**Pseudomonas putida ubiD – 3-octaprenyl-4-hydroxybenzoate carboxy-lyase**

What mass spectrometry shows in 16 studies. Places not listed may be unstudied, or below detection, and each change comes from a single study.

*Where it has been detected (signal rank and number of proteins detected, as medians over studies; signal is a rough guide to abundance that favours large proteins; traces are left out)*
• cultured cells	no. 940 of 2000 (16 studies, middle half 760 to 1200)

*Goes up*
• p-coumarate added to D-alanine and L-malate vs D-alanine and L-malate alone, in engineered Pseudomonas putida KT2440 strain grown in M9 minimal medium: 1.7× (n=3)
• 24 h vs 8 h in deepwell plates, in Pseudomonas putida KT2440 engineered strain 2595: 1.5× (n=3)
• 48 h vs 8 h in deepwell plates, in Pseudomonas putida KT2440 engineered strain 2595: 2.3× (n=3)
• acetate-evolved clone vs parental strain, both grown in 100 mM acetate, in genome-reduced Pseudomonas putida KT2440 SEM1.4 cells grown on acetate minimal medium: 1.6× (n=4)